DL3935W Uveal autoantigen with coiled-coil/ankyrin, Arabidopsis thaliana

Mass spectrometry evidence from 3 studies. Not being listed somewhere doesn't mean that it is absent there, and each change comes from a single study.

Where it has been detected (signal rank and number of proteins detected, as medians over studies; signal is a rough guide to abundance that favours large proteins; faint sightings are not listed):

- seedling; no. 3100 of 6800 (1 study)
- whole plant; no. 6900 of 10000 (1 study)

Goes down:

- Cvi-0 vs Col-0, imbibed seeds, monosomal fraction [seeds of Arabidopsis thaliana accession Cvi-0 vs seeds of Arabidopsis thaliana accession Col-0]: 5.4x (n=3)
- Cvi-0 vs Col-0, imbibed seeds, polysomal fraction [seeds of Arabidopsis thaliana accession Cvi-0 vs seeds of Arabidopsis thaliana accession Col-0]: 3.1x (n=3)